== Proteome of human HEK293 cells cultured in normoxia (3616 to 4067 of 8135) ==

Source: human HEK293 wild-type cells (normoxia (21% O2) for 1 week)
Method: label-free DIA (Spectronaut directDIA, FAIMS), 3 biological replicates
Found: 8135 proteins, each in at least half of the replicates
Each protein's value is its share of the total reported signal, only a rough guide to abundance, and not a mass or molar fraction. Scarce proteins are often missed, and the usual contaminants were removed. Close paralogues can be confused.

Transmembrane 9 superfamily member 1 (TM9SF1): 22 ppm; Delta(14)-sterol reductase TM7SF2 (TM7SF2): 22 ppm; Deoxycytidylate deaminase (DCTD): 22 ppm; Retrotransposon Gag-like protein 8A (RTL8A): 22 ppm; Carbonic anhydrase-related protein (CA8): 22 ppm; Transmembrane protein 115 (TMEM115): 22 ppm; IQ calmodulin-binding motif-containing protein 1 (IQCB1): 22 ppm; Gem-associated protein 2 (GEMIN2): 22 ppm; Mannosyl-oligosaccharide 1,2-alpha-mannosidase IA (MAN1A1): 22 ppm; E3 ubiquitin-protein ligase UBR5 (UBR5): 22 ppm; Condensin complex subunit 3 (NCAPG): 22 ppm; BAG family molecular chaperone regulator 3 (BAG3): 22 ppm; Serine/threonine-protein phosphatase 2A 56 kDa regulatory subunit epsilon isoform (PPP2R5E): 22 ppm; Mitochondrial ribosome-associated GTPase 1 (MTG1): 22 ppm; Translation initiation factor eIF2B subunit delta (EIF2B4): 22 ppm; Zinc finger protein ZPR1 (ZPR1): 22 ppm; 182 kDa tankyrase-1-binding protein (TNKS1BP1): 22 ppm; Protein S100-A13 (S100A13): 22 ppm; Proteasomal ATPase-associated factor 1 (PAAF1): 22 ppm.
GA-binding protein alpha chain (GABPA): 22 ppm; Importin-11 (IPO11): 22 ppm; Transmembrane protein 192 (TMEM192): 22 ppm; Plastin-1 (PLS1): 22 ppm; ATP-binding cassette sub-family F member 3 (ABCF3): 22 ppm; Twinfilin-2 (TWF2): 22 ppm; Tetratricopeptide repeat protein 38 (TTC38): 22 ppm; Cytoskeleton-associated protein 2 (CKAP2): 22 ppm; DNA mismatch repair protein Msh3 (MSH3): 22 ppm; Rab GTPase-activating protein 1 (RABGAP1): 22 ppm; Transcriptional regulator Kaiso (ZBTB33): 22 ppm; Armadillo repeat-containing protein 10 (ARMC10): 22 ppm; Kinase suppressor of Ras 1 (KSR1): 22 ppm; Coiled-coil domain-containing protein 9 (CCDC9): 22 ppm; Exostosin-2 (EXT2): 22 ppm; Protein YIF1A (YIF1A): 22 ppm; Legumain (LGMN): 22 ppm; Cyclin-dependent kinase 16 (CDK16): 22 ppm; Hepatocyte growth factor activator serine protease (HGFAC): 22 ppm.
3-keto-steroid reductase/17-beta-hydroxysteroid dehydrogenase 7 (HSD17B7): 22 ppm; PCNA-associated factor (PCLAF): 22 ppm; Sin3 histone deacetylase corepressor complex component SDS3 (SUDS3): 22 ppm; Unconventional myosin-IXb (MYO9B): 22 ppm; Guanine nucleotide-binding protein G(q) subunit alpha (GNAQ): 22 ppm; Sec1 family domain-containing protein 2 (SCFD2): 22 ppm; UL16-binding protein 3 (ULBP3): 22 ppm; Integrator complex subunit 4 (INTS4): 22 ppm; NEDD8-activating enzyme E1 regulatory subunit (NAE1): 22 ppm; Protein Spindly (SPDL1): 22 ppm; Nuclear respiratory factor 1 (NRF1): 22 ppm; Chromodomain Y-like protein (CDYL): 22 ppm; Protein RER1 (RER1): 22 ppm; Biogenesis of lysosome-related organelles complex 1 subunit 2 (BLOC1S2): 22 ppm; Testis-specific Y-encoded-like protein 1 (TSPYL1): 22 ppm; Peroxisomal ATPase PEX1 (PEX1): 22 ppm; RNA polymerase-associated protein RTF1 homolog (RTF1): 22 ppm; Diphosphoinositol polyphosphate phosphohydrolase 3-beta (NUDT11): 22 ppm; NLR family member X1 (NLRX1): 22 ppm.
Cyclin-dependent kinases regulatory subunit 1 (CKS1B): 21 ppm; Kinetochore protein NDC80 homolog (NDC80): 21 ppm; GDP-fucose protein O-fucosyltransferase 2 (POFUT2): 21 ppm; Ubiquitin carboxyl-terminal hydrolase 22 (USP22): 21 ppm; Wings apart-like protein homolog (WAPL): 21 ppm; EKC/KEOPS complex subunit TP53RK (TP53RK): 21 ppm; WD repeat and HMG-box DNA-binding protein 1 (WDHD1): 21 ppm; DNA topoisomerase 2-binding protein 1 (TOPBP1): 21 ppm; Endoribonuclease Dicer (DICER1): 21 ppm; Sodium-dependent neutral amino acid transporter B(0)AT2 (SLC6A15): 21 ppm; Golgin subfamily A member 7 (GOLGA7): 21 ppm; Ester hydrolase C11orf54 (C11orf54): 21 ppm; Chromodomain-helicase-DNA-binding protein 1-like (CHD1L): 21 ppm; Leukocyte elastase inhibitor (SERPINB1): 21 ppm; Vacuolar ATPase assembly protein VMA12 (VMA12): 21 ppm; Serine dehydratase-like (SDSL): 21 ppm; Ribonuclease H2 subunit C (RNASEH2C): 21 ppm; Protein FAM114A2 (FAM114A2): 21 ppm; cAMP-dependent protein kinase type II-beta regulatory subunit (PRKAR2B): 21 ppm.
Transcriptional enhancer factor TEF-1 (TEAD1): 21 ppm; Forkhead box protein K1 (FOXK1): 21 ppm; E3 ubiquitin-protein ligase ARIH1 (ARIH1): 21 ppm; 2-iminobutanoate/2-iminopropanoate deaminase (RIDA): 21 ppm; RNA-binding protein 26 (RBM26): 21 ppm; Pre-mRNA-splicing factor SYF2 (SYF2): 21 ppm; RNA-binding protein 5 (RBM5): 21 ppm; N-terminal kinase-like protein (SCYL1): 21 ppm; eEF1A lysine and N-terminal methyltransferase (METTL13): 21 ppm; DCC-interacting protein 13-alpha (APPL1): 21 ppm; Signal transducing adapter molecule 1 (STAM): 21 ppm; Deoxycytidine kinase (DCK): 21 ppm; Phospholipid hydroperoxide glutathione peroxidase GPX4 (GPX4): 21 ppm; Zinc finger protein 830 (ZNF830): 21 ppm; DNA polymerase epsilon subunit 4 (POLE4): 21 ppm; Biotin--protein ligase (HLCS): 21 ppm; ADP-ribosylation factor GTPase-activating protein 1 (ARFGAP1): 21 ppm; RalA-binding protein 1 (RALBP1): 21 ppm; Syntaxin-6 (STX6): 21 ppm.
Serine/threonine-protein kinase MARK2 (MARK2): 21 ppm; Partner of Y14 and mago (PYM1): 21 ppm; Arginine/serine-rich coiled-coil protein 2 (RSRC2): 21 ppm; Arfaptin-1 (ARFIP1): 21 ppm; Guided entry of tail-anchored proteins factor CAMLG (CAMLG): 21 ppm; Phospholipid scramblase 1 (PLSCR1): 21 ppm; Retinol dehydrogenase 13 (RDH13): 21 ppm; N-sulphoglucosamine sulphohydrolase (SGSH): 21 ppm; Leucine zipper protein 1 (LUZP1): 21 ppm; 5-taurinomethyluridine-[tRNA] synthase subunit GTPB3, mitochondrial (GTPBP3): 21 ppm; CD99 antigen-like protein 2 (CD99L2): 21 ppm; Kinesin-like protein KIF1B (KIF1B): 21 ppm; Short-chain specific acyl-CoA dehydrogenase, mitochondrial (ACADS): 21 ppm; Receptor-type tyrosine-protein phosphatase kappa (PTPRK): 21 ppm; Peroxisomal biogenesis factor 3 (PEX3): 21 ppm; Galactose mutarotase (GALM): 21 ppm; Alpha-parvin (PARVA): 21 ppm; BCL-6 corepressor (BCOR): 21 ppm; DnaJ homolog subfamily B member 6 (DNAJB6): 21 ppm.
ATPase family AAA domain-containing protein 5 (ATAD5): 21 ppm; Protein disulfide isomerase CRELD2 (CRELD2): 21 ppm; Formin-like protein 2 (FMNL2): 21 ppm; Probable ATP-dependent RNA helicase DHX35 (DHX35): 21 ppm; Transcription initiation factor TFIID subunit 7 (TAF7): 21 ppm; Pre-rRNA-processing protein TSR2 homolog (TSR2): 21 ppm; NAD-dependent protein deacylase sirtuin-6 (SIRT6): 21 ppm; Prolyl 3-hydroxylase 3 (P3H3): 21 ppm; Neurochondrin (NCDN): 21 ppm; MANSC domain-containing protein 1 (MANSC1): 21 ppm; TBC1 domain family member 17 (TBC1D17): 21 ppm; Ethanolamine-phosphate cytidylyltransferase (PCYT2): 21 ppm; Methionine synthase (MTR): 21 ppm; Calcineurin subunit B type 1 (PPP3R1): 21 ppm; Septin-10 (SEPTIN10): 21 ppm; Centromere protein V (CENPV): 21 ppm; Mothers against decapentaplegic homolog 4 (SMAD4): 21 ppm; Protein transport protein Sec24A (SEC24A): 21 ppm; PIH1 domain-containing protein 1 (PIH1D1): 21 ppm.
RNA-binding protein 27 (RBM27): 21 ppm; Pentatricopeptide repeat-containing protein 1, mitochondrial (PTCD1): 21 ppm; HLA class II histocompatibility antigen, DQ beta 1 chain (HLA-DQB1): 21 ppm; Myosin light chain 6B (MYL6B): 21 ppm; GMP reductase 2 (GMPR2): 21 ppm; Mitochondrial potassium channel (CCDC51): 21 ppm; Ankyrin-3 (ANK3): 21 ppm; Abl interactor 2 (ABI2): 21 ppm; NudC domain-containing protein 1 (NUDCD1): 21 ppm; Glutamyl aminopeptidase (ENPEP): 21 ppm; Trimethyllysine dioxygenase, mitochondrial (TMLHE): 21 ppm; Deubiquitinase OTUD6B (OTUD6B): 20 ppm; Choline transporter-like protein 2 (SLC44A2): 20 ppm; Zinc finger protein 280C (ZNF280C): 20 ppm; RUN and FYVE domain-containing protein 1 (RUFY1): 20 ppm; TATA-box-binding protein (TBP): 20 ppm; Trafficking protein particle complex subunit 2-like protein (TRAPPC2L): 20 ppm; Probable RNA-binding protein 19 (RBM19): 20 ppm; Recombining binding protein suppressor of hairless (RBPJ): 20 ppm.
Mechanosensitive cation channel TMEM63B (TMEM63B): 20 ppm; Protein FAM98A (FAM98A): 20 ppm; Volume-regulated anion channel subunit LRRC8E (LRRC8E): 20 ppm; Nucleotide exchange factor SIL1 (SIL1): 20 ppm; Transmembrane protein 223 (TMEM223): 20 ppm; Large ribosomal subunit protein mL65 (MRPS30): 20 ppm; Ubiquitin-conjugating enzyme E2 C (UBE2C): 20 ppm; PWWP domain-containing protein 2A (PWWP2A): 20 ppm; CDP-diacylglycerol--glycerol-3-phosphate 3-phosphatidyltransferase, mitochondrial (PGS1): 20 ppm; Plakophilin-4 (PKP4): 20 ppm; Transmembrane 7 superfamily member 3 (TM7SF3): 20 ppm; V-type proton ATPase subunit C 1 (ATP6V1C1): 20 ppm; Translocating chain-associated membrane protein 1 (TRAM1): 20 ppm; Bifunctional UDP-N-acetylglucosamine 2-epimerase/N-acetylmannosamine kinase (GNE): 20 ppm; Protein NDRG2 (NDRG2): 20 ppm; FERM, ARHGEF and pleckstrin domain-containing protein 2 (FARP2): 20 ppm; Ubiquitin carboxyl-terminal hydrolase 36 (USP36): 20 ppm; Nuclear factor 1 B-type (NFIB): 20 ppm; Golgi phosphoprotein 3-like (GOLPH3L): 20 ppm.
NEDD4 family-interacting protein 1 (NDFIP1): 20 ppm; Lysosomal phospholipase A and acyltransferase (PLA2G15): 20 ppm; Lysophospholipid acyltransferase 5 (LPCAT3): 20 ppm; Maspardin (SPG21): 20 ppm; CCN family member 1 (CCN1): 20 ppm; Large ribosomal subunit protein bL20m (MRPL20): 20 ppm; Uridine phosphorylase 1 (UPP1): 20 ppm; Tuberin (TSC2): 20 ppm; F-box/WD repeat-containing protein 11 (FBXW11): 20 ppm; Lys-63-specific deubiquitinase BRCC36 (BRCC3): 20 ppm; Battenin (CLN3): 20 ppm; HCLS1-binding protein 3 (HS1BP3): 20 ppm; tRNA (guanine(26)-N(2))-dimethyltransferase (TRMT1): 20 ppm; UDP-N-acetylhexosamine pyrophosphorylase (UAP1): 20 ppm; Nestin (NES): 20 ppm; Liprin-alpha-1 (PPFIA1): 20 ppm; Nucleolar protein 9 (NOP9): 20 ppm; Conserved oligomeric Golgi complex subunit 5 (COG5): 20 ppm; Nucleotide sugar transporter SLC35B4 (SLC35B4): 20 ppm.
Complement C3 (C3): 20 ppm; Peroxisomal carnitine O-octanoyltransferase (CROT): 20 ppm; Proton-coupled zinc antiporter SLC30A9, mitochondrial (SLC30A9): 20 ppm; Ephrin-B1 (EFNB1): 20 ppm; Serine protease FAM111B (FAM111B): 20 ppm; 5-formyltetrahydrofolate cyclo-ligase (MTHFS): 20 ppm; Exocyst complex component 1 (EXOC1): 20 ppm; REST corepressor 1 (RCOR1): 20 ppm; Neurogenic locus notch homolog protein 2 (NOTCH2): 20 ppm; Geminin (GMNN): 20 ppm; NADH-ubiquinone oxidoreductase chain 5 (MT-ND5): 20 ppm; Pyridoxine-5'-phosphate oxidase (PNPO): 20 ppm; BH3-interacting domain death agonist (BID): 20 ppm; Nucleoside diphosphate kinase, mitochondrial (NME4): 20 ppm; Fibronectin (FN1): 20 ppm; B-cell CLL/lymphoma 7 protein family member C (BCL7C): 20 ppm; Ras-responsive element-binding protein 1 (RREB1): 20 ppm; Vacuolar-sorting protein SNF8 (SNF8): 20 ppm; Cullin-7 (CUL7): 20 ppm.
Signal-induced proliferation-associated protein 1 (SIPA1): 20 ppm; Mitochondrial genome maintenance exonuclease 1 (MGME1): 20 ppm; Brefeldin A-inhibited guanine nucleotide-exchange protein 1 (ARFGEF1): 20 ppm; Serine/threonine-protein kinase D1 (PRKD1): 20 ppm; Actin-binding LIM protein 1 (ABLIM1): 20 ppm; Collagen alpha-1(VI) chain (COL6A1): 20 ppm; Nucleolar protein 8 (NOL8): 20 ppm; Ras-related protein Rab-8B (RAB8B): 20 ppm; 2-oxoglutarate and iron-dependent oxygenase domain-containing protein 3 (OGFOD3): 20 ppm; Disks large homolog 3 (DLG3): 20 ppm; Pseudouridylate synthase 7 homolog (PUS7): 20 ppm; Zinc finger protein 92 (ZNF92): 20 ppm; Small integral membrane protein 8 (SMIM8): 20 ppm; Grancalcin (GCA): 20 ppm; MICOS complex subunit MIC27 (APOOL): 20 ppm; ATP-dependent DNA/RNA helicase DHX36 (DHX36): 20 ppm; NAD-dependent protein deacetylase sirtuin-2 (SIRT2): 20 ppm; Glia-derived nexin (SERPINE2): 20 ppm; Probable ATP-dependent RNA helicase DHX40 (DHX40): 20 ppm.
Phosducin-like protein (PDCL): 20 ppm; RNA-binding protein 7 (RBM7): 20 ppm; Telomere length regulation protein TEL2 homolog (TELO2): 20 ppm; Sepiapterin reductase (SPR): 20 ppm; Fructose-bisphosphate aldolase C (ALDOC): 20 ppm; 18S rRNA (guanine-N(7))-methyltransferase (BUD23): 20 ppm; Vacuolar protein sorting-associated protein 41 homolog (VPS41): 20 ppm; EGF domain-specific O-linked N-acetylglucosamine transferase (EOGT): 20 ppm; Ubiquitin carboxyl-terminal hydrolase 28 (USP28): 19 ppm; Nuclear speckle splicing regulatory protein 1 (NSRP1): 19 ppm; Triokinase/FMN cyclase (TKFC): 19 ppm; Integrator complex subunit 2 (INTS2): 19 ppm; MORC family CW-type zinc finger protein 3 (MORC3): 19 ppm; Protein C-mannosyl-transferase DPY19L3 (DPY19L3): 19 ppm; BAR/IMD domain-containing adapter protein 2 (BAIAP2): 19 ppm; Saccharopine dehydrogenase-like oxidoreductase (SCCPDH): 19 ppm; EH domain-containing protein 1 (EHD1): 19 ppm; Bromodomain-containing protein 7 (BRD7): 19 ppm; Rho guanine nucleotide exchange factor 7 (ARHGEF7): 19 ppm.
WD repeat-containing protein 48 (WDR48): 19 ppm; Polypeptide N-acetylgalactosaminyltransferase 1 (GALNT1): 19 ppm; Centrosomal protein of 170 kDa protein B (CEP170B): 19 ppm; Protein phosphatase 3 catalytic subunit alpha (PPP3CA): 19 ppm; 7SK snRNA methylphosphate capping enzyme (MEPCE): 19 ppm; Peregrin (BRPF1): 19 ppm; Ras-related protein Rab-6D (RAB6D): 19 ppm; CCR4-NOT transcription complex subunit 2 (CNOT2): 19 ppm; F-BAR domain only protein 2 (FCHO2): 19 ppm; HAUS augmin-like complex subunit 6 (HAUS6): 19 ppm; Mitochondrial ornithine transporter 1 (SLC25A15): 19 ppm; Protein ZNRD2 (ZNRD2): 19 ppm; E3 SUMO-protein ligase CBX4 (CBX4): 19 ppm; Vacuolar protein sorting-associated protein 11 homolog (VPS11): 19 ppm; SH3KBP1-binding protein 1 (SHKBP1): 19 ppm; Integrator complex subunit 8 (INTS8): 19 ppm; Nuclear transcription factor Y subunit gamma (NFYC): 19 ppm; Autophagy-related protein 9A (ATG9A): 19 ppm; 5'-nucleotidase domain-containing protein 3 (NT5DC3): 19 ppm.
Propionyl-CoA carboxylase alpha chain, mitochondrial (PCCA): 19 ppm; Mediator of RNA polymerase II transcription subunit 17 (MED17): 19 ppm; Actin-histidine N-methyltransferase (SETD3): 19 ppm; G2/mitotic-specific cyclin-B2 (CCNB2): 19 ppm; Transmembrane protein 50B (TMEM50B): 19 ppm; Protein VAC14 homolog (VAC14): 19 ppm; Sororin (CDCA5): 19 ppm; Negative elongation factor C/D (NELFCD): 19 ppm; Integrator complex subunit 14 (INTS14): 19 ppm; Tyrosine-protein phosphatase non-receptor type substrate 1 (SIRPA): 19 ppm; Uridine-cytidine kinase 2 (UCK2): 19 ppm; Phosphatidylinositol N-acetylglucosaminyltransferase subunit H (PIGH): 19 ppm; Dynactin subunit 5 (DCTN5): 19 ppm; Acyl carrier protein, mitochondrial (NDUFAB1): 19 ppm; Ubiquitin-protein ligase E3A (UBE3A): 19 ppm; Phosphomannomutase 2 (PMM2): 19 ppm; Presenilin-associated rhomboid-like protein, mitochondrial (PARL): 19 ppm; Zinc transporter 7 (SLC30A7): 19 ppm; 5-aminolevulinate synthase, non-specific, mitochondrial (ALAS1): 19 ppm.
ATP synthase mitochondrial F1 complex assembly factor 2 (ATPAF2): 19 ppm; HAUS augmin-like complex subunit 4 (HAUS4): 19 ppm; Spatacsin (SPG11): 19 ppm; Glycogenin-1 (GYG1): 19 ppm; Inactive ubiquitin thioesterase OTULINL (OTULINL): 19 ppm; Polycomb complex protein BMI-1 (BMI1): 19 ppm; Centrosomal protein 43 (CEP43): 19 ppm; SH3 domain-binding glutamic acid-rich-like protein 2 (SH3BGRL2): 19 ppm; Queuine tRNA-ribosyltransferase accessory subunit 2 (QTRT2): 19 ppm; COMM domain-containing protein 4 (COMMD4): 19 ppm; DNA polymerase alpha catalytic subunit (POLA1): 19 ppm; Iron-sulfur cluster assembly enzyme ISCU (ISCU): 19 ppm; WASH complex subunit 5 (WASHC5): 19 ppm; Endoribonuclease YbeY (YBEY): 19 ppm; Rab GTPase-binding effector protein 1 (RABEP1): 19 ppm; Dol-P-Man:Man(5)GlcNAc(2)-PP-Dol alpha-1,3-mannosyltransferase (ALG3): 19 ppm; Negative elongation factor E (NELFE): 19 ppm; DNA-binding protein SATB2 (SATB2): 19 ppm; Transforming growth factor beta-1 proprotein (TGFB1): 19 ppm.
Integrator complex subunit 12 (INTS12): 19 ppm; Anoctamin-10 (ANO10): 19 ppm; S1 RNA-binding domain-containing protein 1 (SRBD1): 19 ppm; Threonylcarbamoyl-AMP synthase (YRDC): 19 ppm; Tyrosine-protein phosphatase non-receptor type 13 (PTPN13): 19 ppm; Evolutionarily conserved signaling intermediate in Toll pathway, mitochondrial (ECSIT): 19 ppm; Receptor tyrosine-protein kinase erbB-4 (ERBB4): 19 ppm; Selenoprotein S (SELENOS): 19 ppm; Trafficking protein particle complex subunit 1 (TRAPPC1): 19 ppm; Proton-transporting V-type ATPase complex assembly regulator TMEM9 (TMEM9): 19 ppm; Serine/Arginine-related protein 53 (RSRC1): 19 ppm; Polypeptide N-acetylgalactosaminyltransferase 4 (GALNT4): 19 ppm; E3 ubiquitin-protein ligase RNF128 (RNF128): 19 ppm; Serine/threonine-protein phosphatase 2A 65 kDa regulatory subunit A beta isoform (PPP2R1B): 19 ppm; Non-structural maintenance of chromosomes element 1 homolog (NSMCE1): 19 ppm; Integrin alpha-3 (ITGA3): 19 ppm; F-actin-uncapping protein LRRC16A (CARMIL1): 19 ppm; E3 ubiquitin-protein ligase Midline-1 (MID1): 19 ppm; RNA polymerase II subunit A C-terminal domain phosphatase (CTDP1): 19 ppm.
Zinc finger SWIM domain-containing protein 8 (ZSWIM8): 19 ppm; rRNA-processing protein FCF1 homolog (FCF1): 19 ppm; Thrombospondin-1 (THBS1): 19 ppm; Mitochondrial inner membrane protein OXA1L (OXA1L): 19 ppm; SLAIN motif-containing protein 2 (SLAIN2): 19 ppm; TRPM8 channel-associated factor 1 (TCAF1): 19 ppm; Striatin-3 (STRN3): 19 ppm; Phosphatidylinositol 4-phosphate 5-kinase type-1 alpha (PIP5K1A): 19 ppm; Serine/threonine-protein kinase TBK1 (TBK1): 19 ppm; Ubiquitin-conjugating enzyme E2 Q2 (UBE2Q2): 19 ppm; BCL-6 corepressor-like protein 1 (BCORL1): 19 ppm; Methanethiol oxidase (SELENBP1): 19 ppm; Forkhead box protein K2 (FOXK2): 19 ppm; 5'-nucleotidase domain-containing protein 1 (NT5DC1): 19 ppm; PSME3-interacting protein (PSME3IP1): 19 ppm; Peroxisomal leader peptide-processing protease (TYSND1): 19 ppm; Protein TANC1 (TANC1): 18 ppm; Coiled-coil domain-containing protein 50 (CCDC50): 18 ppm; Vacuolar ATPase assembly protein VMA22 (VMA22): 18 ppm.
Unconventional myosin-Va (MYO5A): 18 ppm; WD repeat domain phosphoinositide-interacting protein 3 (WDR45B): 18 ppm; Receptor expression-enhancing protein 3 (REEP3): 18 ppm; Integrator complex subunit 10 (INTS10): 18 ppm; Sushi domain-containing protein 5 (SUSD5): 18 ppm; Zinc finger and BTB domain-containing protein 10 (ZBTB10): 18 ppm; H(+)/Cl(-) exchange transporter 5 (CLCN5): 18 ppm; Negative elongation factor A (NELFA): 18 ppm; Origin recognition complex subunit 3 (ORC3): 18 ppm; E3 ubiquitin-protein transferase MAEA (MAEA): 18 ppm; Transcription factor 4 (TCF4): 18 ppm; Unconventional prefoldin RPB5 interactor 1 (URI1): 18 ppm; F-box only protein 22 (FBXO22): 18 ppm; Lysine-specific demethylase 2B (KDM2B): 18 ppm; Glucosamine 6-phosphate N-acetyltransferase (GNPNAT1): 18 ppm; Syntaxin-17 (STX17): 18 ppm; 14 kDa phosphohistidine phosphatase (PHPT1): 18 ppm; Arf-GAP with Rho-GAP domain, ANK repeat and PH domain-containing protein 1 (ARAP1): 18 ppm; Natural cytotoxicity triggering receptor 3 ligand 1 (NCR3LG1): 18 ppm.
GATOR2 complex protein MIOS (MIOS): 18 ppm; Leucine zipper putative tumor suppressor 2 (LZTS2): 18 ppm; Zinc finger protein 579 (ZNF579): 18 ppm; Mucosa-associated lymphoid tissue lymphoma translocation protein 1 (MALT1): 18 ppm; Protein YIPF3 (YIPF3): 18 ppm; Trafficking protein particle complex subunit 9 (TRAPPC9): 18 ppm; Protein transport protein Sec24B (SEC24B): 18 ppm; Serine/arginine-rich splicing factor 12 (SRSF12): 18 ppm; Transmembrane protein 184C (TMEM184C): 18 ppm; Ubiquitin-conjugating enzyme E2 R2 (UBE2R2): 18 ppm; Phosphorylase b kinase gamma catalytic chain, liver/testis isoform (PHKG2): 18 ppm; CLIP-associating protein 2 (CLASP2): 18 ppm; TOM1-like protein 2 (TOM1L2): 18 ppm; DNA polymerase delta subunit 3 (POLD3): 18 ppm; NF-kappa-B inhibitor-interacting Ras-like protein 2 (NKIRAS2): 18 ppm; Cytochrome b-245 chaperone 1 (CYBC1): 18 ppm; Guanine nucleotide-binding protein subunit beta-like protein 1 (GNB1L): 18 ppm; Armadillo repeat-containing protein 6 (ARMC6): 18 ppm; Cyclin-Y-like protein 1 (CCNYL1): 18 ppm.
Neutral cholesterol ester hydrolase 1 (NCEH1): 18 ppm; Protein FAM234A (FAM234A): 18 ppm; POTE ankyrin domain family member J (POTEJ): 18 ppm; tRNA (adenine(58)-N(1))-methyltransferase non-catalytic subunit TRM6 (TRMT6): 18 ppm; Kinesin-like protein KIF18B (KIF18B): 18 ppm; WD repeat domain phosphoinositide-interacting protein 2 (WIPI2): 18 ppm; Selenocysteine lyase (SCLY): 18 ppm; Antigen peptide transporter 1 (TAP1): 18 ppm; Intersectin-2 (ITSN2): 18 ppm; ORM1-like protein 1 (ORMDL1): 18 ppm; Protein SAAL1 (SAAL1): 18 ppm; Vacuolar protein sorting-associated protein 18 homolog (VPS18): 18 ppm; Kinetochore protein Nuf2 (NUF2): 18 ppm; Retinoid-binding protein 7 (RBP7): 18 ppm; Condensin-2 complex subunit D3 (NCAPD3): 18 ppm; Ras-related protein Rab-24 (RAB24): 18 ppm; Plexin-A1 (PLXNA1): 18 ppm; Metal-response element-binding transcription factor 2 (MTF2): 18 ppm; Thioredoxin domain-containing protein 16 (TXNDC16): 18 ppm.
Leucine-rich repeat protein SHOC-2 (SHOC2): 18 ppm; ATPase MORC2 (MORC2): 18 ppm; Structural maintenance of chromosomes protein 6 (SMC6): 18 ppm; Carnitine O-acetyltransferase (CRAT): 18 ppm; Spermatogenesis-defective protein 39 homolog (VIPAS39): 18 ppm; Ras GTPase-activating-like protein IQGAP3 (IQGAP3): 18 ppm; Vesicle transport protein USE1 (USE1): 18 ppm; PHD finger protein 23 (PHF23): 18 ppm; E3 ubiquitin-protein ligase ZNRF2 (ZNRF2): 18 ppm; Protein TASOR 2 (TASOR2): 18 ppm; Galactocerebrosidase (GALC): 18 ppm; Mothers against decapentaplegic homolog 3 (SMAD3): 18 ppm; Dynactin subunit 6 (DCTN6): 18 ppm; Mediator of RNA polymerase II transcription subunit 6 (MED6): 18 ppm; DNA-directed RNA polymerase III subunit RPC1 (POLR3A): 18 ppm; Sarcolemmal membrane-associated protein (SLMAP): 18 ppm; Golgin subfamily A member 3 (GOLGA3): 18 ppm; Protein argonaute-1 (AGO1): 18 ppm; Uncharacterized protein C1orf122 (C1orf122): 18 ppm.
DNA repair protein XRCC4 (XRCC4): 18 ppm; Major prion protein (PRNP): 18 ppm; Histone PARylation factor 1 (HPF1): 18 ppm; Fibronectin type-III domain-containing protein 3A (FNDC3A): 18 ppm; YTH domain-containing family protein 3 (YTHDF3): 18 ppm; Sulfiredoxin-1 (SRXN1): 18 ppm; F-box only protein 17 (FBXO17): 18 ppm; Mitochondrial mRNA pseudouridine synthase RPUSD3 (RPUSD3): 18 ppm; Histone lysine demethylase PHF8 (PHF8): 18 ppm; Pyridoxal phosphate homeostasis protein (PLPBP): 18 ppm; Vacuolar protein sorting-associated protein 51 homolog (VPS51): 18 ppm; Peroxisomal ATPase PEX6 (PEX6): 18 ppm; Mitochondrial outer membrane protein SLC25A46 (SLC25A46): 18 ppm; E3 SUMO-protein ligase NSE2 (NSMCE2): 18 ppm; Ceramide synthase 2 (CERS2): 18 ppm; Inositol polyphosphate-5-phosphatase A (INPP5A): 18 ppm; E3 SUMO-protein ligase ZNF451 (ZNF451): 18 ppm; Major facilitator superfamily domain-containing protein 10 (MFSD10): 18 ppm; SRSF protein kinase 2 (SRPK2): 18 ppm.
Volume-regulated anion channel subunit LRRC8C (LRRC8C): 18 ppm; COMM domain-containing protein 5 (COMMD5): 18 ppm; Zinc finger protein 281 (ZNF281): 18 ppm; Centromere protein C (CENPC): 18 ppm; E3 ubiquitin-protein ligase TRIM4 (TRIM4): 18 ppm; Protein OS-9 (OS9): 18 ppm; Transcription termination factor 2 (TTF2): 18 ppm; Cell division cycle protein 20 homolog (CDC20): 18 ppm; Acetyl-coenzyme A transporter 1 (SLC33A1): 18 ppm; Ribosome biogenesis protein SLX9 homolog (SLX9): 18 ppm; Bargin (BARGIN): 18 ppm; Serine/threonine-protein kinase 38 (STK38): 18 ppm; E3 ubiquitin-protein ligase RNF126 (RNF126): 18 ppm; Protein timeless homolog (TIMELESS): 18 ppm; Mediator of RNA polymerase II transcription subunit 20 (MED20): 18 ppm.